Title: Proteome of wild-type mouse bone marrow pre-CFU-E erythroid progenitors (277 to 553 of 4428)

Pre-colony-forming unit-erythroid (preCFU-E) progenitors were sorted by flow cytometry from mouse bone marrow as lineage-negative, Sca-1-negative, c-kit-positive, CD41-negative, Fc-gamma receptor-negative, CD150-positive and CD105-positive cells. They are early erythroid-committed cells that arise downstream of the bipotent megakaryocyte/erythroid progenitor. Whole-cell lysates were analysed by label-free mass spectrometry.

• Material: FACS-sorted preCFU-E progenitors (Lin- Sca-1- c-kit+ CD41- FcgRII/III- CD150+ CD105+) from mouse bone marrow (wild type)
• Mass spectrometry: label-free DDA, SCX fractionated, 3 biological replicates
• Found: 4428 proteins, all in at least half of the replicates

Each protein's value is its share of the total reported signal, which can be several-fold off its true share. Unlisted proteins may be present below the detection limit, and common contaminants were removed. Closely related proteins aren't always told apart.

277. Oat | 720 ppm
278. Phb1 | 720 ppm
279. Psma5 | 720 ppm
280. Uqcrc1 | 720 ppm
281. Vdac2 | 720 ppm
282. Hnrnpul2 | 710 ppm
283. Eif3b | 710 ppm
284. Gpx1 | 710 ppm
285. C1qbp | 700 ppm
286. Blvrb | 700 ppm
287. Matr3 | 700 ppm
288. Numa1 | 700 ppm
289. Hnrnph1 | 690 ppm
290. Rbbp7 | 690 ppm
291. Prmt1 | 680 ppm
292. Rps24 | 680 ppm
293. Pkm | 670 ppm
294. Nsun2 | 670 ppm
295. Selenbp1/Selenbp2 | 670 ppm
296. Elavl1 | 670 ppm
297. Sumo3 | 660 ppm
298. Cap1 | 660 ppm
299. Aldh9a1 | 660 ppm
300. Lgals1 | 650 ppm
301. Tpt1 | 650 ppm
302. Rbmxl1 | 650 ppm
303. Srsf1 | 650 ppm
304. Rpl28 | 650 ppm
305. Srsf3 | 630 ppm
306. Smarcc1 | 630 ppm
307. Dkc1 | 630 ppm
308. Ywhah | 630 ppm
309. Sf3b3 | 630 ppm
310. Rpl35 | 630 ppm
311. Psma6 | 630 ppm
312. Rars1 | 630 ppm
313. Akr1b1 | 620 ppm
314. Hmgn5 | 620 ppm
315. Lta4h | 620 ppm
316. Nono | 620 ppm
317. Eif3i | 610 ppm
318. Eif4a3 | 610 ppm
319. Snrpd2 | 610 ppm
320. Eif2s3x/Eif2s3y | 610 ppm
321. Rnh1 | 610 ppm
322. Pitrm1 | 610 ppm
323. Iqgap1 | 610 ppm
324. Metap2 | 600 ppm
325. Impdh2 | 600 ppm
326. Smc3 | 600 ppm
327. Hnrnpr | 600 ppm
328. Pdlim1 | 590 ppm
329. U2af1 | 590 ppm
330. Plec | 590 ppm
331. Rpl18a | 590 ppm
332. Taf6 | 590 ppm
333. Pdia6 | 580 ppm
334. Eftud2 | 580 ppm
335. Supt16h | 580 ppm
336. Ddx17 | 580 ppm
337. Apex1 | 580 ppm
338. Psma4 | 580 ppm
339. Gsto1 | 580 ppm
340. Rpl34 | 580 ppm
341. Nasp | 570 ppm
342. Rsl1d1 | 570 ppm
343. Nap1l4 | 570 ppm
344. Ppp1cc | 570 ppm
345. Dhx15 | 570 ppm
346. Acin1 | 560 ppm
347. Rac2 | 560 ppm
348. Ppa1 | 560 ppm
349. Dut | 560 ppm
350. Hnrnpdl | 560 ppm
351. Atp5pd | 550 ppm
352. Rtcb | 550 ppm
353. Nolc1 | 550 ppm
354. Sf3b1 | 550 ppm
355. Smc1a | 550 ppm
356. Srrt | 540 ppm
357. Snrpd3 | 540 ppm
358. Actr3 | 540 ppm
359. Atp5po | 540 ppm
360. Hmgb3 | 540 ppm
361. Eif3d | 540 ppm
362. Ddx1 | 540 ppm
363. Top2b | 540 ppm
364. Cand1 | 530 ppm
365. Cacybp | 530 ppm
366. Ndufs1 | 530 ppm
367. Tufm | 530 ppm
368. Srrm2 | 530 ppm
369. Atp1a1 | 520 ppm
370. Pfas | 520 ppm
371. Fen1 | 520 ppm
372. Eif4g1 | 510 ppm
373. Capza1 | 510 ppm
374. Psma1 | 510 ppm
375. Psmc2 | 510 ppm
376. Eif2s2 | 510 ppm
377. Kars1 | 510 ppm
378. Gstp1 | 510 ppm
379. Rpl32 | 510 ppm
380. Nop2 | 510 ppm
381. Smarca5 | 510 ppm
382. Cbx5 | 510 ppm
383. Cdc37 | 510 ppm
384. Psmc5 | 500 ppm
385. Btf3 | 500 ppm
386. Fus | 500 ppm
387. Caprin1 | 500 ppm
388. Mat2a | 500 ppm
389. Stam | 500 ppm
390. Eif3g | 500 ppm
391. Acat1 | 500 ppm
392. Eif3j1/Eif3j2 | 500 ppm
393. Anp32e | 500 ppm
394. Pgls | 500 ppm
395. Usp5 | 490 ppm
396. Rps15a | 490 ppm
397. Srsf2 | 490 ppm
398. Cbr1 | 490 ppm
399. Immt | 480 ppm
400. Ssrp1 | 480 ppm
401. H2az2/H2az1 | 480 ppm
402. Khdrbs1 | 480 ppm
403. Rpa1 | 480 ppm
404. Nup210 | 480 ppm
405. Lars1 | 470 ppm
406. Thrap3 | 470 ppm
407. Ddb1 | 470 ppm
408. Txn | 470 ppm
409. Abce1 | 470 ppm
410. Adh5 | 470 ppm
411. Rpl36a | 470 ppm
412. Hint1 | 470 ppm
413. Umps | 470 ppm
414. St13 | 470 ppm
415. Pck2 | 470 ppm
416. Ak2 | 470 ppm
417. Capza2 | 470 ppm
418. Sf3a1 | 470 ppm
419. Nudc | 470 ppm
420. Upf1 | 470 ppm
421. Ddx39a | 470 ppm
422. Ogdh | 460 ppm
423. Cs | 460 ppm
424. Npm3 | 460 ppm
425. Eif3l | 460 ppm
426. Ybx3 | 460 ppm
427. Psma2 | 460 ppm
428. Tuba4a | 460 ppm
429. Wdr1 | 460 ppm
430. Pklr | 460 ppm
431. Puf60 | 460 ppm
432. Ifi47 | 460 ppm
433. Atp5f1c | 450 ppm
434. Acly | 450 ppm
435. Ap1b1 | 450 ppm
436. Lig1 | 450 ppm
437. Eif3c | 450 ppm
438. Sarnp | 450 ppm
439. Hcfc1 | 440 ppm
440. Rps15 | 440 ppm
441. Slc25a3 | 440 ppm
442. Prep | 440 ppm
443. Tmsb4x | 440 ppm
444. Glrx3 | 440 ppm
445. Lcp1 | 430 ppm
446. Fh | 430 ppm
447. Api5 | 430 ppm
448. Pdcd4 | 430 ppm
449. Aldh18a1 | 430 ppm
450. Ilf3 | 430 ppm
451. Psmd11 | 430 ppm
452. Snrpd1 | 430 ppm
453. Adk | 430 ppm
454. Uba2 | 420 ppm
455. Adss2 | 420 ppm
456. Stat5a | 420 ppm
457. Rpl35a | 420 ppm
458. Pdcd11 | 420 ppm
459. Snrpe | 420 ppm
460. Snw1 | 420 ppm
461. Prdx3 | 410 ppm
462. Psma3 | 410 ppm
463. Ptpn6 | 410 ppm
464. Lrrc59 | 410 ppm
465. Etfb | 410 ppm
466. Hprt1 | 410 ppm
467. Suclg2 | 410 ppm
468. Hk1 | 400 ppm
469. Dcps | 400 ppm
470. Dnaja2 | 400 ppm
471. Psme3 | 400 ppm
472. Hyou1 | 400 ppm
473. Snu13 | 400 ppm
474. Raly | 400 ppm
475. Eif2s1 | 400 ppm
476. Ctsd | 400 ppm
477. Acaa2 | 390 ppm
478. Cox4i1 | 390 ppm
479. Eif4h | 390 ppm
480. Eif4b | 390 ppm
481. Trap1 | 390 ppm
482. Ppib | 380 ppm
483. Rangap1 | 380 ppm
484. Ccar2 | 380 ppm
485. Ptbp3 | 380 ppm
486. Dnaja1 | 380 ppm
487. Psmd3 | 380 ppm
488. Ftl1 | 380 ppm
489. Prdx4 | 380 ppm
490. Farsb | 380 ppm
491. Ndufa4 | 380 ppm
492. Psip1 | 380 ppm
493. Wdr12 | 380 ppm
494. Fubp1 | 380 ppm
495. Grb2 | 380 ppm
496. Gar1 | 380 ppm
497. Pdia4 | 380 ppm
498. Gnb2 | 370 ppm
499. Anp32b | 370 ppm
500. Iqgap2 | 370 ppm
501. Pgd | 370 ppm
502. Mif | 370 ppm
503. Psmc6 | 370 ppm
504. Rpl37a | 370 ppm
505. Psmd1 | 370 ppm
506. Sae1 | 360 ppm
507. Septin7 | 360 ppm
508. Wars1 | 360 ppm
509. Sf3a3 | 360 ppm
510. Psmc3 | 360 ppm
511. Gmps | 360 ppm
512. Acadvl | 360 ppm
513. Dstn | 360 ppm
514. Rab7a | 360 ppm
515. Cdc5l | 360 ppm
516. Smchd1 | 360 ppm
517. Ube2n | 360 ppm
518. Psmd2 | 350 ppm
519. Rhog | 350 ppm
520. Rpl38 | 350 ppm
521. Ddx46 | 350 ppm
522. Nat10 | 350 ppm
523. Arpc1b | 350 ppm
524. Rbm39 | 350 ppm
525. Tcof1 | 350 ppm
526. Mapre1 | 350 ppm
527. Ubap2l | 350 ppm
528. Vcl | 350 ppm
529. Rbbp4 | 350 ppm
530. Tcea1 | 350 ppm
531. Iars1 | 350 ppm
532. Hnrnpul1 | 350 ppm
533. Sdhb | 350 ppm
534. Cat | 350 ppm
535. Bub3 | 340 ppm
536. Pak2 | 340 ppm
537. Smarca4 | 340 ppm
538. Sf1 | 340 ppm
539. Dek | 340 ppm
540. Esd | 340 ppm
541. Larp1 | 340 ppm
542. Smc2 | 340 ppm
543. Skp1 | 340 ppm
544. Rpl36 | 340 ppm
545. Ube2i | 340 ppm
546. Cox5b | 340 ppm
547. Tomm70 | 340 ppm
548. Actl6a | 340 ppm
549. Srm | 340 ppm
550. Strap | 330 ppm
551. Copa | 330 ppm
552. Srsf7 | 330 ppm
553. Rhoa/Rhoc | 330 ppm